== DG 18:0_22:4 ==

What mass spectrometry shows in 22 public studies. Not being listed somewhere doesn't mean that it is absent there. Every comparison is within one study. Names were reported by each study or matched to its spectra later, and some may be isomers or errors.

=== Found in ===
* basal ganglia (Mus musculus)  2 studies
* cerebellum (Mus musculus)  2 studies
* cerebral cortex (Mus musculus)  2 studies
* hippocampus (Mus musculus)  2 studies
* hypothalamus (Mus musculus)  2 studies
* medulla (Mus musculus)  2 studies
* midbrain (Mus musculus)  2 studies
* olfactory bulb (Mus musculus)  2 studies
* pons (Mus musculus)  2 studies
* thalamus (Mus musculus)  2 studies
* liver (Mus musculus)  2 studies
* lung (Mus musculus)  2 studies
* 17CM98 cells (Canis lupus familiaris)  1 study
* Abram cells (Canis lupus familiaris)  1 study
* Angus cells (Canis lupus familiaris)  1 study
* Bliley cells (Canis lupus familiaris)  1 study
* CML10C2 cells (Canis lupus familiaris)  1 study
* CML6M cells (Canis lupus familiaris)  1 study
* CMT12 cells (Canis lupus familiaris)  1 study
* CMT27 cells (Canis lupus familiaris)  1 study
* CTAC cells (Canis lupus familiaris)  1 study
* Cindy-HSA cells (Canis lupus familiaris)  1 study
* D17 cells (Canis lupus familiaris)  1 study
* DH82 cells (Canis lupus familiaris)  1 study
* Den-HSA cells (Canis lupus familiaris)  1 study
* Gracie cells (Canis lupus familiaris)  1 study
* HMPOS cells (Canis lupus familiaris)  1 study
* Jones cells (Canis lupus familiaris)  1 study
* McKinley cells (Canis lupus familiaris)  1 study
* Moresco cells (Canis lupus familiaris)  1 study
* Nike cells (Canis lupus familiaris)  1 study
* OS24 cells (Canis lupus familiaris)  1 study
* OSA8 cells (Canis lupus familiaris)  1 study
* PARKS cells (Canis lupus familiaris)  1 study
* SB cells (Canis lupus familiaris)  1 study
* STSA-1 cells (Canis lupus familiaris)  1 study
* Tyler1 cells (Canis lupus familiaris)  1 study
* Tyler2 cells (Canis lupus familiaris)  1 study
* Yamane cells (Canis lupus familiaris)  1 study
* skeletal muscle (Danio rerio)  1 study
* superior frontal grey matter (Homo sapiens)  1 study
* superior frontal white matter (Homo sapiens)  1 study
* superior parietal grey matter (Homo sapiens)  1 study
* superior parietal white matter (Homo sapiens)  1 study
* hippocampus (Homo sapiens)  1 study
* aortic valve (Homo sapiens)  1 study
* U2OS cells (Homo sapiens)  1 study
* MIA PaCa-2 cells (Homo sapiens)  1 study
* PANC-1 cells (Homo sapiens)  1 study
* brain (Mus musculus)  1 study
* retina (Mus musculus)  1 study
* lung airways (Mus musculus)  1 study
* lung (Mus musculus with Mycobacterium tuberculosis)  1 study
* blood plasma (Mus musculus)  1 study
* bone marrow-derived macrophages (Mus musculus)  1 study
* gastrocnemius muscle (Rattus norvegicus)  1 study
* heart (Rattus norvegicus)  1 study
* kidney (Rattus norvegicus)  1 study
* lung (Rattus norvegicus)  1 study
* liver (Rattus norvegicus)  1 study

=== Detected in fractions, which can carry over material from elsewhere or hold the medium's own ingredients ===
* SH-SY5Y cells, endolysosomes (Homo sapiens)  1 study
* skeletal muscle, mitochondria (Mus musculus)  1 study

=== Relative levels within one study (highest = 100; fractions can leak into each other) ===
* Mus musculus: medulla 100, pons 71, cerebellum 63, thalamus 57, down to olfactory bulb 14

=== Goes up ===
* tricuspid aortic valve tissue from female patients with fibro-calcific aortic valve disease | fibrotic vs mildly diseased section | 1.6× (n=6)
* tricuspid aortic valve tissue from female patients with fibro-calcific aortic valve disease | calcific vs mildly diseased section | 2.1× (n=6)
* tricuspid aortic valve tissue from male patients with fibro-calcific aortic valve disease | calcific vs mildly diseased section | 1.6× (n=8)

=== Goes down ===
* lung of adult female BALB/c mice | 4 weeks after Mycobacterium tuberculosis infection vs uninfected | 1.6× (n=6)

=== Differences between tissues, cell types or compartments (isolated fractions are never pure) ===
* brain regions of 92-week-old wild-type C57BL/6N mice | cerebellum vs cerebral cortex | 1.9× higher (n=16)